# A0A287R7R3, Uncharacterized protein, Hordeum vulgare

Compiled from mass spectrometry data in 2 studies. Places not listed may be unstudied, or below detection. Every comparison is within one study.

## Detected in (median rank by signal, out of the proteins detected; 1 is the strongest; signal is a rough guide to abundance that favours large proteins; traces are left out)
root: no. 150 of 1900 (1 study)
shoot: no. 180 of 1800 (1 study)
root tip: no. 980 of 3900 (1 study)

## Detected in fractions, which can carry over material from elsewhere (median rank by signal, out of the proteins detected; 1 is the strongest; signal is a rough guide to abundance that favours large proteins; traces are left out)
root tip, chromosome-depleted fraction: no. 620 of 4200 (1 study)
root tip, chromosomes: no. 600 of 3400 (1 study)